**PAK1 Serine/threonine-protein kinase PAK 1 in Bos taurus**

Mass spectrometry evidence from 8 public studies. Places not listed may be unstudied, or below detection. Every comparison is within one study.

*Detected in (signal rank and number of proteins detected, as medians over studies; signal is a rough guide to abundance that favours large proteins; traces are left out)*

* cerebral cortex; no. 320 of 1200 (1 study)
* peripheral blood lymphocytes; no. 580 of 1900 (1 study)
* cumulus cells; no. 630 of 2100 (1 study)
* blastocyst; no. 1400 of 2300 (1 study)
* submandibular gland; no. 1600 of 3100 (1 study)
* arcuate nucleus; no. 2200 of 4300 (1 study)
* testis; no. 2500 of 4400 (1 study)
* granulosa cells; no. 2400 of 4100 (1 study)